== BT_1792 Putative cell surface protein in Bacteroides thetaiotaomicron ==

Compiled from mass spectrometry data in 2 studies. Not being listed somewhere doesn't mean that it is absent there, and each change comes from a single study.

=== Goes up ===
- glucose-6-phosphate dehydrogenase (BT1221) deletion vs wild type — outer membrane vesicles from cultures of Bacteroides thetaiotaomicron VPI-5482 — 2.9-fold (n=5)
- BT1221 (G6PDH) deletion vs wild type — whole cells of Bacteroides thetaiotaomicron VPI-5482 — 2.3-fold (n=6)
- rokA (glucokinase) deletion vs wild type — whole cells of Bacteroides thetaiotaomicron VPI-5482 — 4-fold (n=5)
- rokA deletion in ppGpp0 background vs ppGpp0 alone — whole cells of Bacteroides thetaiotaomicron VPI-5482 — 2.6-fold (n=6)

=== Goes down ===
- ppGpp0 in rokA deletion vs rokA deletion alone — whole cells of Bacteroides thetaiotaomicron VPI-5482 — 2.5-fold (n=5)